== Macaca mulatta SEPTIN11 – Septin [A0A1D5QBP6] ==

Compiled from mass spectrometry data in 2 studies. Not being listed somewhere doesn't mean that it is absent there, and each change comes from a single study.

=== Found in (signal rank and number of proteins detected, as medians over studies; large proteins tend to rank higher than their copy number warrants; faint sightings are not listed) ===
superior temporal gyrus: #200 of 6000 (1 study)
supramarginal gyrus: #220 of 6200 (1 study)
frontal pole: #250 of 6000 (1 study)
entorhinal cortex: #180 of 1300 (1 study)
hypothalamus: #440 of 6100 (1 study)
femoral vein: #330 of 3300 (1 study)
primary visual cortex: #200 of 1200 (1 study)
dorsolateral prefrontal cortex: #200 of 1100 (1 study)
pituitary gland: #530 of 7200 (1 study)
hippocampus: #510 of 5800 (1 study)
skin of back: #500 of 5300 (1 study)
carotid artery: #480 of 4500 (1 study)
thyroid gland: #770 of 5000 (1 study)
pancreas: #800 of 5300 (1 study)
adrenal gland: #970 of 7100 (1 study)
spleen: #980 of 6400 (1 study)
kidney: #940 of 5900 (1 study)
femoral artery: #750 of 3500 (1 study)
fallopian tube: #1100 of 6400 (1 study)
aortic arch: #1100 of 4800 (1 study)
ileocecum: #1300 of 5300 (1 study)
facial skin: #1100 of 3400 (1 study)
lung: #1700 of 6200 (1 study)
cecum: #1800 of 6500 (1 study)
ovary: #1600 of 4400 (1 study)
duodenum: #2000 of 5900 (1 study)
skeletal muscle: #1200 of 2000 (1 study)
stomach: #2500 of 6600 (1 study)
liver: #2400 of 4900 (1 study)
thymus: #2900 of 6800 (1 study)